**FGB Fibrinogen beta chain, Gallus gallus**

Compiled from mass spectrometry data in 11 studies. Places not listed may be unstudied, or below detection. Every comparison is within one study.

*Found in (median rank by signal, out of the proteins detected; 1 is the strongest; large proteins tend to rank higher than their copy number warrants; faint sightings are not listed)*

  blood plasma: #10 of 410 (2 studies, 7 to 12)
  egg yolk: #27 of 58 (1 study)
  liver: #260 of 5300 (1 study)
  bursa of Fabricius (Gallus gallus with Reticuloendotheliosis virus): #550 of 5600 (1 study)
  breast muscle: #520 of 1300 (1 study)
  brain: #2000 of 6300 (1 study)
  midbrain: #3100 of 5800 (1 study)

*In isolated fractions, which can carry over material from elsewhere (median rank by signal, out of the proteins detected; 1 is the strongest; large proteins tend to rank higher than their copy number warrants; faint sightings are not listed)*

  egg yolk, extracellular vesicles: #26 of 290 (2 studies, 20 to 33)

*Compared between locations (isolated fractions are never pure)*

  Gallus gallus embryo cells | migrasomes (collagen) vs cell body | 4.1× higher (n=3)
  Gallus gallus embryo cells | migrasomes (trypsin) vs cell body | 4.5× higher (n=2)